**Prophenin and tritrpticin precursor (P51524), Sus scrofa**

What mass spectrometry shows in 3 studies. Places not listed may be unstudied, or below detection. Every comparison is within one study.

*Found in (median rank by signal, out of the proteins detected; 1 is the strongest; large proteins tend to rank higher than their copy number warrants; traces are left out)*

* lung | #230 of 6100 (1 study)

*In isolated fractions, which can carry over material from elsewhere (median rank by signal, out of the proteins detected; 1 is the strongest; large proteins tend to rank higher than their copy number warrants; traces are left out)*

* wound fluid, peptide fraction | #1 of 24 (1 study)
* seminal plasma, extracellular vesicles | #490 of 1800 (1 study)